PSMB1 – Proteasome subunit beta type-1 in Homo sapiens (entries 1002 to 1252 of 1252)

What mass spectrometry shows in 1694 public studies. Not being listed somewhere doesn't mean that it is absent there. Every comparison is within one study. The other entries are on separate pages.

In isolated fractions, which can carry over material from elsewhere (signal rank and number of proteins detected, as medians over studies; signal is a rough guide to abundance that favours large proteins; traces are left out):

- colorectal cancer cell lines, culture medium [no. 440 of 4100 (1 study)]
- SUIT-2 cells, culture medium [no. 300 of 1900 (1 study)]
- lung cancer cell lines, culture medium [no. 450 of 4100 (1 study)]
- AsPC-1 cells, culture medium [no. 260 of 1300 (1 study)]
- dental pulp stem cells, culture medium [no. 340 of 2300 (1 study)]
- BxPC-3 cells, culture medium [no. 360 of 2600 (1 study)]
- HCT116 cells, cytoplasm [no. 400 of 3000 (2 studies, 360 to 430)]
- NGP cells, plasma membrane [no. 540 of 5500 (1 study)]
- MT-2 cells, culture medium (Homo sapiens with human T-lymphotropic virus 1) [no. 210 of 830 (1 study)]
- pancreatic cancer cells, culture medium [no. 270 of 1300 (1 study)]
- Expi293F cells, extracellular vesicles [no. 400 of 2900 (1 study)]
- saliva, extracellular vesicles [no. 190 of 660 (1 study)]
- HCT116 cells, nucleus [no. 450 of 3500 (3 studies, 320 to 1300)]
- PANC-1 cells, culture medium [no. 360 of 2200 (2 studies, 340 to 380)]
- MDA-MB-231 cells, sheddome supernatant [no. 350 of 2100 (1 study)]
- SiHa cells, cytoplasm [no. 360 of 2200 (1 study)]
- blood plasma, extracellular vesicles [no. 350 of 2000 (2 studies, 230 to 460)]
- pancreatic stellate cells, culture medium [no. 360 of 2100 (1 study)]
- 1411H cells, culture medium [no. 250 of 990 (1 study)]
- brain microvascular endothelial cells, culture medium [no. 320 of 1700 (1 study)]
- blood, depleted of abundant proteins [no. 210 of 710 (1 study)]
- adipocytes, culture medium [no. 310 of 1600 (1 study)]
- JEG-3 cells, extracellular vesicles (Homo sapiens with Zika virus) [no. 320 of 1600 (1 study)]
- N/TERT keratinocytes, culture medium [no. 220 of 740 (1 study)]
- stem cells from human exfoliated deciduous teeth, culture medium [no. 360 of 2100 (1 study)]
- H522 cells, culture medium [no. 290 of 1300 (1 study)]
- primary hepatocytes, culture medium [no. 240 of 870 (1 study)]
- H1975 cells, culture medium [no. 290 of 1200 (1 study)]
- MDA-MB-231 cells, nucleus [no. 570 of 4600 (1 study)]
- HL-60 cells, SMA-resistant membranes [no. 310 of 1400 (1 study)]
- pancreatic cancer cell lines, culture medium [no. 540 of 4100 (1 study)]
- MRC-5 cells, extracellular vesicles [no. 240 of 830 (1 study)]
- fibroblasts, culture medium [no. 310 of 1300 (1 study)]
- MCF10A cells, extracellular vesicles [no. 340 of 1500 (2 studies, 300 to 380)]
- lung, soluble fraction [no. 410 of 2300 (1 study)]
- MEG-01 cells, secretome [no. 410 of 2300 (1 study)]
- middle frontal gyrus, membranes [no. 350 of 1700 (1 study)]
- amniotic epithelial cells, culture medium [no. 260 of 890 (1 study)]
- ascites, extracellular vesicles [no. 430 of 2400 (2 studies, 160 to 700)]
- nasal epithelial cells, mucus [no. 560 of 4000 (1 study)]
- HS-5 cells, culture medium [no. 390 of 1900 (1 study)]
- H1703 cells, culture medium [no. 300 of 1100 (1 study)]
- neuroblastoma tumoroids, culture medium [no. 320 of 1200 (1 study)]
- neuroblastoma xenograft, plasma membrane [no. 600 of 4300 (1 study)]
- bronchial epithelial cells, mucus [no. 580 of 4000 (1 study)]
- bone marrow mesenchymal stromal cells, culture medium [no. 400 of 1900 (1 study)]
- cancer-associated fibroblasts, culture medium [no. 600 of 4100 (1 study)]
- liver, microsomes [no. 580 of 3800 (1 study)]
- U2OS cells, microtubule-enriched residue [no. 500 of 2800 (1 study)]
- JEG-3 cells, extracellular vesicles [no. 380 of 1600 (1 study)]
- fibroblasts, cytosol (Homo sapiens with Murine respirovirus) [no. 740 of 5900 (1 study)]
- brain white matter, myelin [no. 660 of 4600 (1 study)]
- fibroblasts, cytosol [no. 770 of 6100 (1 study)]
- KM12L4a cells, culture medium [no. 520 of 2700 (1 study)]
- HEK293T cells, lysosomes [no. 540 of 2700 (1 study)]
- H2228 cells, culture medium [no. 380 of 1300 (1 study)]
- kidney organoids, extracellular matrix [no. 610 of 3500 (1 study)]
- Jurkat cells, SMA-resistant membranes [no. 410 of 1500 (1 study)]
- skin, amyloid fibril extract [no. 450 of 1900 (1 study)]
- HIPEC cells, extracellular vesicles (Homo sapiens with Human betaherpesvirus 5) [no. 500 of 2300 (1 study)]
- fibroblasts, mitochondria-enriched membranes [no. 590 of 3100 (1 study)]
- liver, RIPA-soluble fraction [no. 510 of 2200 (1 study)]
- HEK293T cells, gel filtration complex fractions [no. 450 of 1500 (1 study)]
- bronchoalveolar lavage fluid, depleted of abundant proteins [no. 480 of 1700 (1 study)]
- MDA-MB-231 cells, membranes [no. 770 of 4300 (1 study)]
- HEK293T cells, culture medium [no. 460 of 1600 (1 study)]
- blood plasma, depleted of abundant proteins [no. 550 of 2200 (4 studies, 250 to 1200)]
- aorta, heparin cation exchange peak [no. 520 of 1900 (1 study)]
- 16HBE14o- cells, microvesicles (Homo sapiens with Mycobacteroides abscessus) [no. 810 of 4500 (1 study)]
- A549 cells, early endosomes (Homo sapiens with Influenza A virus) [no. 1000 of 7400 (1 study)]
- SH-SY5Y cells, extracellular neuromelanin-like granules [no. 530 of 1900 (1 study)]
- U937 cells, culture medium [no. 560 of 2100 (1 study)]
- platelets, secretome [no. 540 of 1900 (1 study)]
- iPSC-derived astrocytes, extracellular vesicles [no. 750 of 3600 (1 study)]
- K562 cells, NP-40-soluble fraction [no. 930 of 5400 (1 study)]
- HEK293F cells, nucleus [no. 910 of 5100 (1 study)]
- HIPEC cells, extracellular vesicles [no. 620 of 2200 (1 study)]
- WI-26 fibroblasts, culture medium [no. 580 of 2000 (1 study)]
- trophectoderm stem cells, extracellular vesicles [no. 620 of 2300 (1 study)]
- fetal cortex cerebroids, soluble ECM fraction [no. 700 of 2800 (1 study)]
- engineered vascular tissue, soluble extract [no. 1200 of 8100 (1 study)]
- U2OS cells, nucleus [no. 740 of 3100 (1 study)]
- virions (Human betaherpesvirus 5 with Homo sapiens) [no. 700 of 2800 (1 study)]
- HT-29 cells, extracellular vesicles [no. 670 of 2300 (1 study)]
- HEK293T cells, microsomes [no. 1100 of 6400 (1 study)]
- NBL-S cells, plasma membrane [no. 970 of 4800 (1 study)]
- white matter, extracellular vesicles [no. 830 of 3500 (1 study)]
- IMR-5 cells, plasma membrane [no. 970 of 4500 (1 study)]
- HCT116 cells, membranes [no. 900 of 3800 (1 study)]
- virions (Zaire ebolavirus with Homo sapiens) [no. 850 of 3300 (1 study)]
- U2OS cells, mitochondrial membranes [no. 890 of 3600 (1 study)]
- induced pluripotent stem cells, mitochondria-enriched membranes [no. 860 of 3300 (1 study)]
- HEK293 cells, polysome fractions 9-10 [no. 830 of 2900 (1 study)]
- HBEC34-KT cells, culture medium [no. 1100 of 5000 (1 study)]
- iPSC-derived cardiac fibroblast matrix, decellularized extracellular matrix [no. 1200 of 5700 (1 study)]
- iPSC-derived astrocytes, extracellular vesicles (Homo sapiens with JC polyomavirus) [no. 960 of 3600 (1 study)]
- SK-N-AS cells, plasma membrane [no. 1100 of 4400 (1 study)]
- SK-N-BE(2)-C cells, plasma membrane [no. 1100 of 4900 (1 study)]
- SH-SY5Y cells, plasma membrane [no. 1100 of 4600 (1 study)]
- angular gyrus, sarkosyl-insoluble fraction [no. 1400 of 7500 (1 study)]
- IMR-90 cells, insoluble fraction [no. 1400 of 7300 (1 study)]
- BEAS-2B cells, nucleus [no. 980 of 3600 (1 study)]
- spinal cord, synaptoneurosomes [no. 1300 of 5500 (1 study)]
- NLF cells, plasma membrane [no. 1100 of 4300 (1 study)]
- 16HBE14o- cells, microvesicles [no. 1100 of 3800 (1 study)]
- HEK293T cells, REEP5-positive ER membrane vesicles [no. 1100 of 3700 (1 study)]
- fibroblasts, nucleus (Homo sapiens with Murine respirovirus) [no. 1600 of 6600 (1 study)]
- fibroblasts, nucleus [no. 1800 of 6600 (1 study)]

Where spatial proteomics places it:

- proteasome [U2OS cells, Flp-In 293 cells, HEK293 cells, iPSC-CMs, CFBE41o- cells, A549 cells]
- cytosol [NCI-H1975 cells, NCI-H2009 cells, NCI-H727 cells, HFFF2 cells, THP-1 cells, iNeurons]

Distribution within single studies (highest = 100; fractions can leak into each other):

- stratum corneum 100, epidermis 62, subcutis 29, dermis 12
- SET-2 cells 100, MM1 cells 92, SD-1 cells 89, EOL-1 cells 80, down to ML-2 cells 33
- HPAC cells 100, Panc 10.05 cells 80, AsPC-1 cells 61, PANC-1 cells 58, down to SW1990 cells 33
- GIN31 cells 100, GIN8 cells 76, GIN28 cells 51, astrocytes 44
- GIN28 cells membranes 100, astrocytes membranes 69, GIN8 cells membranes 61, GIN31 cells membranes 48
- PANC-1 cells 100, PANC-1 and stellate cell co-culture 95, pancreatic stellate cells 16
- red blood cells 100, reticulocytes 51, bone marrow reticulocytes 28
- fractions of neural stem cells: cytosol 100, whole 83, nucleus 28
- fractions of DiFi cells: heavy extracellular vesicles 100, non-vesicular fraction 62, extracellular vesicles 9
- fractions of HEK293T cells: microsomes 100, REEP5-positive ER membrane vesicles 64, whole 58
- fractions of aorta: heparin cation exchange peak 100, whole extract 59, anion exchange late peak 23
- fractions of MDA-MB-231 cells: large extracellular vesicles 100, blebbisomes 82, motile vesicles 52, small extracellular vesicles 26

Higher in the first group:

- PeS-9 (4 µM, 48 h) vs DMSO vehicle [human 22Rv1 prostate cancer cells]: 1.7-fold (n=3)
- term vs second trimester gestation [extracellular vesicles isolated from human amniotic fluid]: 2.5-fold (n=6)
- activated platelet-rich plasma vs platelet-poor plasma [blood plasma fractions of elderly patients after depletion of abundant proteins]: 3.1-fold (n=32)
- SARS-CoV-2 infection (24 h) vs mock [human Calu-3 cells]: 1.5-fold (n=3)
- day 43 vs day 0 of differentiation [human cerebral organoids derived from stem cells]: 1.4-fold (n=4)
- day 70 vs day 0 of differentiation [human cerebral organoids derived from stem cells]: 1.5-fold (n=4)
- day 120 vs day 0 of differentiation [human cerebral organoids derived from stem cells]: 1.5-fold (n=4)
- subarachnoid hemorrhage vs control [cerebrospinal fluid from human patients]: 1.6-fold (n=4)
- 3D bioreactor vs 2D plate culture, supermeres [conditioned medium of human DiFi colorectal cancer cells]: 6.7-fold (n=3)
- heat shock vs control [crude chromatin fraction of human HEK293 cells]: 5.3-fold (n=3)
- heat shock followed by recovery vs control [crude chromatin fraction of human HEK293 cells]: 5-fold (n=3)
- Httex1 72Q vs Httex1 16Q [urea-soluble insoluble fraction of human HEK293 cells transfected with huntingtin exon 1 constructs]: 4.1-fold (n=3)
- Httex1 72Q-GFP vs GFP alone [urea-soluble insoluble fraction of human HEK293 cells transfected with huntingtin exon 1 constructs]: 7.8-fold (n=3)
- MG132 vs untreated, in wild type [mitochondria isolated from human HEK293 cells]: 1.9-fold (n=3)
- MG132 vs DMSO in cysteine-free medium [human HEK293T cells]: 2-fold (n=4)
- Zika virus infection vs mock, in empty-vector control cells [human Huh7.5 hepatoma cells transduced with lentivirus]: 2.2-fold (n=4)
- dengue virus 2 infection vs mock, in empty-vector control cells [human Huh7.5 hepatoma cells transduced with lentivirus]: 1.9-fold (n=5)
- Crohn's disease vs healthy control [intestinal biopsies (ileum or colon) from newly diagnosed, treatment-naive patients and healthy controls]: 1.6-fold (n=67)
- TNFα and IL-1β stimulation (14 days) vs unstimulated [small extracellular vesicles from the supernatant of human iPSC-derived astrocytes]: 1.6-fold (n=5)
- ATP6V1E1 knockdown vs non-targeting control [lysosomes isolated by Lyso-IP from human K562 CRISPRi cells (total lysosomal extract)]: 1.5-fold (n=3)
- MALAT1 knockdown vs negative control [human LM3 hepatocellular carcinoma cells]: 1.7-fold (n=3)
- lung adenocarcinoma vs matched adjacent normal lung [surgically resected lung tissue from lung adenocarcinoma patients]: 1.6-fold (n=22)
- formalin-fixed paraffin-embedded vs fresh frozen preservation [WHO grade I meningioma tumour tissue from patients]: 2.7-fold (n=8)
- E14 (1 µM, 18 h) vs DMSO [human MM.1S multiple myeloma cells]: 1.7-fold (n=4)
- 100 nM crenolanib vs DMSO control [extracellular vesicles secreted by human MOLM-14 acute myeloid leukemia cells]: 1.4-fold (n=3)
- 10 nM crenolanib plus 50 nM HPI-1 vs DMSO control [extracellular vesicles secreted by human MOLM-14 acute myeloid leukemia cells]: 1.4-fold (n=3)
- differentiated vs undifferentiated, wild type [human SH-SY5Y neuroblastoma cells]: 2-fold (n=3)
- abrocitinib 4 weeks vs before treatment, lesional skin [skin tape strips from adults with moderate-to-severe atopic dermatitis, abrocitinib arm]: 2-fold (n=11)
- Sjögren's syndrome dry eye vs healthy subjects [tear fluid collected on Schirmer strips from human adults]: 1.7-fold (n=6)
- reconditioning with whole blood vs decellularized [tissue-engineered human veins]: 1.3-fold (n=15)

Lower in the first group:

- 22Rv1 prostate cancer cells vs benign RWPE-1 cells, both in MEM [human 22Rv1 prostate cancer cells vs human RWPE-1 benign prostate epithelial cells]: 1.6-fold (n=3)
- 4 months after COVID-19 vs acute phase [serum from human adults depleted of abundant proteins]: 3.2-fold (n=16)
- adipogenic differentiation (14 days) vs undifferentiated [human bone marrow-derived mesenchymal stromal cells expanded in culture]: 1.7-fold (n=5)
- bone marrow (immature) reticulocytes vs circulating reticulocytes [human bone marrow reticulocytes vs human circulating reticulocytes isolated from peripheral blood]: 1.9-fold (n=4)
- wild-type anastellin (30 µM, 24 h) vs untreated [conditioned basal media from primary human coronary artery smooth muscle cells]: 2.2-fold (n=3)
- STM METTL3 inhibitor vs DMSO [secreted proteins in conditioned medium of cultured human cells]: 3.4-fold (n=4)
- STM METTL3 inhibitor vs DMSO [cultured human cells]: 1.4-fold (n=4)
- PFN1 overexpression vs empty vector [human NCI-H1299 lung adenocarcinoma cells]: 2-fold (n=3)
- narciclasine (24 h) vs DMSO [human HMC3 microglial cells]: 1.6-fold (n=3)
- 50 µM mitragynine (24 h) vs DMSO vehicle [human HT-29 colorectal adenocarcinoma cells]: 1.7-fold (n=5)
- MERS-CoV infection (24 h) vs mock [human Huh7 hepatoma cells]: 1.4-fold (n=3)
- day 11 of differentiation vs day 0 iPSCs [human Ff-I01 iPSCs differentiated into hepatocyte-like cells in 2D culture]: 1.4-fold (n=3)
- day 13 of differentiation vs day 0 iPSCs [human Ff-I01 iPSCs differentiated into hepatocyte-like cells in 2D culture]: 1.7-fold (n=3)
- day 17 of differentiation vs day 0 iPSCs [human Ff-I01 iPSCs differentiated into hepatocyte-like cells in 2D culture]: 2.1-fold (n=2)
- 100 nM CG-428 (2 h) vs DMSO [human KM-12 colorectal cancer cells]: 1.5-fold (n=3)
- hepatocellular carcinoma tumor vs adjacent non-tumor tissue [liver tissue from patients with hepatocellular carcinoma]: 1.6-fold (n=124)
- HPV8-E7 wild type vs empty vector [culture supernatant of human N/TERT keratinocytes grown on fibronectin]: 1.8-fold (n=6)
- blood frozen at -80 °C for 21 days vs fresh, ghosts [hemoglobin-depleted erythrocyte ghosts from human donor blood]: 27-fold (n=3)
- blood frozen at -80 °C for 21 days vs fresh, extruded vesicles [erythrocyte membrane vesicles extruded from ghosts of human donor erythrocytes]: 71-fold (n=3)
- blood frozen at -80 °C for 21 days vs fresh, ultracentrifuged vesicles [erythrocyte membrane vesicles from human donor erythrocytes, purified by ultracentrifugation on a citrate cushion]: 37-fold (n=3)
- day 18 vs day 0 of neuronal induction, 3D culture [human ReNcell neural stem cells differentiated into neurons]: 1.9-fold (n=2)
- ST8Sia2 siRNA silencing vs transfection reagent alone, both infected with T. cruzi [human SH-SY5Y neuroblastoma cells infected with Trypanosoma cruzi]: 1.7-fold (n=3)
- 500 nM decitabine vs untreated [human SKOV3-IP1 ovarian cancer cells]: 1.5-fold (n=3)
- FB23-2 (8 µM, 24 h) vs DMSO [patient-derived SU-DIPGXIII diffuse midline glioma cells]: quantified only in DMSO control (n=3)

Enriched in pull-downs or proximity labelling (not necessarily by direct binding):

- FLAG-RSK3 pull-down vs empty FLAG vector pull-down [anti-FLAG pull-downs from human 293GP cells]: quantified only in FLAG-RSK3 (n=3)
- anti-PPP4R3B vs IgG, CT45 shRNA [immunoprecipitates from human 59M ovarian cancer cells]: 10-fold (n=6)
- HA-SARS-CoV-2 ORF3 pull-down vs control pull-down [anti-HA pull-downs from human A549 cells expressing HA-tagged viral proteins]: quantified only in SARS2 ORF3 (n=4)
- TXNDC15-GFP pull-down vs control IP [GFP pull-downs from human cultured epithelial cells]: 14-fold (n=2)
- GSE1-V5 pull-down vs untagged control pull-down, both etoposide-treated [anti-V5 pull-downs from human HAP1 cells]: 2.7-fold (n=3)
- PSMB4-tagged pull-down vs untagged wild-type control, not crosslinked [streptavidin pull-downs from human HCT116 cells]: 860-fold (n=3)
- RPN11-tag pull-down vs untagged wild-type control, both crosslinked [streptavidin pull-downs from human HCT116 cells]: 120-fold (n=2)
- RPN11-biotin pull-down vs untagged wild-type control, not crosslinked [streptavidin pull-downs from human HCT116 cells]: 180-fold (n=2)
- RPN1-biotin pull-down vs untagged wild-type control, not cross-linked [streptavidin pull-downs from human HCT116 cells]: 660-fold (n=2)
- biotin-tagged PSMB4 pull-down vs untagged wild-type control, both crosslinked [streptavidin pull-downs from in situ SDA-photo-crosslinked human HCT116 cells]: 35-fold (n=3)
- ubiquitin bait vs empty beads [affinity enrichments from human HEK293 cell extracts]: 11-fold (n=3)
- pS65-ubiquitin bait vs empty beads [affinity enrichments from human HEK293 cell extracts]: 3.4-fold (n=3)
- non-hydrolyzable pS65-ubiquitin bait vs empty beads [affinity enrichments from human HEK293 cell extracts]: 5-fold (n=3)
- PSMA4-miniTurbo pull-down vs miniTurbo-only control pull-down, both untreated [streptavidin pull-downs of biotinylated proteins from human HEK293 (Flp-In T-REx) cells expressing PSMA4-miniTurbo vs streptavidin pull-downs of biotinylated proteins from human HEK293 (Flp-In T-REx) cells expressing miniTurbo alone]: 33-fold (n=4)
- 10 µM P4:30 probe vs DMSO without probe [streptavidin pull-downs of probe-labeled proteins from HEK293 cell lysate]: 6.6-fold (n=4, technical repeats)
- SLC12A6 pull-down vs GFP-SH control pull-down [Strep-Tactin pull-downs from human HEK293 cells with doxycycline-induced tagged protein expression]: 7.3-fold (n=2)
- HA-ACKR3 pull-down vs empty plasmid mock pull-down [anti-HA pull-downs from human HEK293T cells transiently transfected with plasmid]: 50-fold (n=3)
- mature ISG15 bait vs eDHFR bait, both with interferon-α for 24 h [anti-FLAG Virotrap particle pull-downs from human HEK293T cells]: 4.5-fold (n=4)
- non-conjugatable ISG15 bait vs eDHFR bait, both with interferon-α for 24 h [anti-FLAG Virotrap particle pull-downs from human HEK293T cells]: 4.4-fold (n=4)
- ISG15 precursor bait vs eDHFR bait, both with interferon-α for 24 h [anti-FLAG Virotrap particle pull-downs from human HEK293T cells]: 3.8-fold (n=4)
- ubiquitin pull-down vs empty beads [Strep-Tactin pull-downs from human HEK293T cell lysate]: 9.8-fold (n=3)
- Strep-tagged ubiquitin pull-down vs empty beads [Strep-Tactin pull-downs from human HEK293T whole cell extract]: 26-fold (n=3)
- PSMA4-BirA* pull-down vs BirA* alone [streptavidin pull-downs from human HEK293T (Flp-In T-REx 293) cells with tetracycline-induced expression of the biotin ligase BirA*, grown with biotin]: 54-fold (n=4)
- PSMC2-BirA* pull-down vs BirA* alone [streptavidin pull-downs from human HEK293T (Flp-In T-REx 293) cells with tetracycline-induced expression of the biotin ligase BirA*, grown with biotin]: 3.8-fold (n=4)
- ZFAND1 full-length pull-down vs eDHFR control [Virotrap particle anti-FLAG pull-downs from human HEK293T cells]: quantified only in ZFAND1 full-length (n=3)
- ZFAND1 N-terminal proteoform pull-down vs eDHFR control [Virotrap particle anti-FLAG pull-downs from human HEK293T cells]: quantified only in ZFAND1 proteoform (n=3)
- GPER1-APEX2 proximity labelling vs APEX2-NES control [streptavidin pull-downs of biotinylated proteins from human HEK293T cells transiently expressing APEX2 fusion proteins]: 2.4-fold (n=3)
- Af1521 beads vs empty beads, with wild-type PARP14 expressed [Af1521 macrodomain pull-downs from human HEK293T cells expressing YFP-PARP14 vs empty control-bead pull-downs from human HEK293T cells expressing YFP-PARP14]: quantified only in WT Af1521 (n=5, technical repeats)
- E6AP-Ub conjugate pull-down vs ubiquitin bait pull-down [Strep-Tactin XT pull-downs from human HEK293T cell lysate]: 2.5-fold (n=3)
- FLAG-STREP-Elongin-C/MYC-Elongin-B pull-down vs FLAG-STREP empty vector pull-down [anti-FLAG/STREP affinity purifications from human HEK293T cells]: 2.8-fold (n=3)
- BBS4-GFP pull-down vs GFP alone [anti-GFP pull-downs from human HEK293T cells transfected with GFP constructs]: quantified only in BBS4 bait (n=4)
- BBS6-GFP pull-down vs GFP alone [anti-GFP pull-downs from human HEK293T cells transfected with GFP constructs]: quantified only in BBS6 bait (n=4)
- HBc-HA pull-down vs empty vector control pull-down [anti-HA pull-downs from human HepG2-NTCP cells transfected with empty vector or HA-tagged hepatitis B virus core protein]: 13-fold (n=3)
- EV RNA-tagged pull-down vs control, 1 h co-incubation [RNA-binding protein pull-downs from human Jurkat T cells co-incubated with EVs from RBE cells]: 2.9-fold (n=3)
- EV RNA-tagged pull-down vs control, 3 h co-incubation [RNA-binding protein pull-downs from human Jurkat T cells co-incubated with EVs from RBE cells]: quantified only in EV RNA 3 h (n=3)
- probe XO44 (2 µM, 1 h) vs DMSO [probe-labelled proteins enriched by NeutrAvidin pull-down from human Jurkat cells]: 2.3-fold (n=3)
- probe-labelled vs no-probe control, in normal tumor-adjacent tissue [normal tumor-adjacent lung tissue of non-small cell lung cancer patients]: 2.1-fold (n=10)
- 1 µM XO44 probe vs no probe (DMSO only) [XO44 probe pull-downs from human MV4-11 cells]: 3-fold (n=2)
- surface biotinylation pull-down vs non-biotinylated control [KMT2A-rearranged B-cell precursor acute lymphoblastic leukemia patient-derived xenograft cells isolated from spleens of NSG mice]: quantified only in Biotinylated (n=11)
- probe PP-2 vs parent compound without probe [biotin-neutravidin enrichments of photo-crosslinked, clicked proteins from human SJSA-1 osteosarcoma cells]: 2.1-fold (n=4)
- MX2-TurboID fusion vs TurboID released from MX2 (T2A control), both infected with HSV-1 [streptavidin pull-downs of biotinylated proteins from human U87-MG cells expressing doxycycline-induced MX2 constructs with TurboID]: quantified only in MX2 HSV-1 (n=4)

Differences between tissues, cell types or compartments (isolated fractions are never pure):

- late vs early endosomes, infected without amphotericin B [Homo sapiens A549 cells]: 2.6-fold higher (n=3)
- adipocyte-fraction EVs vs stromal vascular fraction EVs [Homo sapiens extracellular vesicles]: 1.5-fold lower (n=11)
- anion exchange late peak vs protein extract [guanidine-HCl extracts of thoracic aortic aneurysm tissue from patients]: 2.4-fold lower (n=4)
- extracellular vesicles vs neat plasma [Homo sapiens blood plasma]: 2.3-fold lower (n=2, technical repeats)
- density fraction 4 (endo-lysosomal-enriched EVs) vs fraction 1 (plasma membrane-enriched EVs) [extracellular vesicles isolated by density gradient from postmortem brain tissue of individuals with Alzheimer's disease]: 1.9-fold lower (n=8)
- density fraction 7 (mitochondria-enriched EVs) vs fraction 4 (endo-lysosomal-enriched EVs) [extracellular vesicles isolated by density gradient from postmortem brain tissue of individuals with Alzheimer's disease]: 1.8-fold lower (n=8)
- milk fat globule membrane fraction vs intact milk fat globules [washed milk fat globules from human breast milk]: 2.3-fold lower (n=12)
- nucleus vs cytosol, resting cells [Homo sapiens CD4+ T cells]: 2.3-fold lower (n=3)
- membrane/organelle fraction vs cytosol, resting cells [Homo sapiens CD4+ T cells]: 1.6-fold lower (n=3)
- nucleus vs cytoplasm in mock-infected cells [Homo sapiens cultured cells]: 6.3-fold lower (n=4)
- exomeres vs extracellular vesicle pellet, 2D culture [conditioned medium of human DiFi colorectal cancer cells]: 3.1-fold higher (n=3)
- supermeres vs extracellular vesicle pellet, 2D culture [conditioned medium of human DiFi colorectal cancer cells]: 14-fold lower (n=3)
- exomeres vs extracellular vesicle pellet, 3D culture [conditioned medium of human DiFi colorectal cancer cells]: 3.3-fold higher (n=3)
- supermeres vs extracellular vesicle pellet, 3D culture [conditioned medium of human DiFi colorectal cancer cells]: 4.3-fold lower (n=3); this study has 2 more such comparisons
- fibroblastic foci vs IPF alveoli [laser-capture microdissected formalin-fixed lung tissue from humans]: 2.3-fold lower (n=12)
- nuclear vs cytoplasmic fraction, mock-infected [Homo sapiens foreskin fibroblasts]: 1.7-fold higher (n=3)
- nuclear fraction vs cytoplasmic fraction [Homo sapiens HEK293F cells]: 2.2-fold lower (n=4)
- microsomes vs cell lysate [human HEK293T cells expressing cleavable epitope-tagged REEP5]: 1.7-fold higher (n=3)
- microsomes vs cell lysate [human HEK293T cells expressing cleavable epitope-tagged SEC61b]: 1.5-fold higher (n=3)
- MCF-7 vs HEK293 cells [Homo sapiens]: 1.8-fold higher (n=3)
- MoVes vs small EVs [extracellular vesicles from human MDA-MB-231 breast cancer cells]: 2-fold higher (n=3)
- extracellular vesicle fraction vs soluble factor fraction [serum-free conditioned medium of human MRC5 lung fibroblasts]: 3.6-fold lower (n=5)
- nucleus vs whole cell input [human neural stem cells]: 2.6-fold lower (n=4)
- nucleus vs cytosol [human neural stem cells]: 3.4-fold lower (n=4)
- large EVs vs small EVs, both from non-demented controls [Homo sapiens prefrontal cortex]: 2.1-fold lower (n=3, technical repeats)
- RKO cells vs iPSCs [Homo sapiens]: 1.3-fold higher (n=3)
- small extracellular vesicles vs cell lysate [human SW480 colorectal cancer cells]: 2.2-fold lower (n=3)
- small membrane-bound remnants vs cell lysate [human SW480 colorectal cancer cells]: 1.7-fold lower (n=3)
- large extracellular vesicles vs cell lysate [human SW620 colorectal cancer cells]: 1.7-fold lower (n=3)
- small membrane-bound remnants vs cell lysate [human SW620 colorectal cancer cells]: 1.9-fold lower (n=3)
- extruded nanovesicles vs whole cell lysate [Homo sapiens trophectoderm stem cells]: 12-fold lower (n=5)

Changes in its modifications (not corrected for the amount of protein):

- K104 acetylation (P20618): HDAC3 knockout with catalytically inactive HDAC3 vs wild type [human HAP1 cells]: 1.5-fold lower (n=3)
- K73 acetylation (P20618): HDAC3 knockout with catalytically inactive HDAC3 vs wild type [human HAP1 cells]: 1.8-fold lower (n=3)
- K77 acetylation (P20618): HDAC3 knockout with catalytically inactive HDAC3 vs wild type [human HAP1 cells]: 1.5-fold lower (n=3)